## Drosophila melanogaster Pp1alpha-96A – Serine/threonine-protein phosphatase alpha-1 isoform

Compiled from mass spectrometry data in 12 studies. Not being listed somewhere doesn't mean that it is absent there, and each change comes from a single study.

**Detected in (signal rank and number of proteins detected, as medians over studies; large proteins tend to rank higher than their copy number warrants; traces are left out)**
- head — #780 of 5300 (3 studies, 530 to 1100)
- prepupa — #2100 of 6900 (1 study)
- S2R+ cells — #1900 of 4200 (1 study)
- larva — #2200 of 5100 (2 studies, 1800 to 2500)
- testis — #3200 of 5700 (1 study)

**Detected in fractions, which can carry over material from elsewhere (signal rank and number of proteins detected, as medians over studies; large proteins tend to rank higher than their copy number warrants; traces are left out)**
- Kc167 cells, nucleus — #360 of 3600 (1 study)
- embryo, nuclear matrix — #270 of 1300 (1 study)
- embryo, nucleus — #1000 of 3600 (1 study)

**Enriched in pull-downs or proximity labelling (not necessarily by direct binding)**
- NTAP-Ph pull-down vs mock pull-down — anti-protein A pull-downs from cryo-milled Drosophila melanogaster embryos — 4.1-fold (n=3)
- anti-BRP immunoprecipitation vs IgG control — immunoprecipitates from synaptosome preparations of adult Drosophila melanogaster heads — 21-fold (n=4)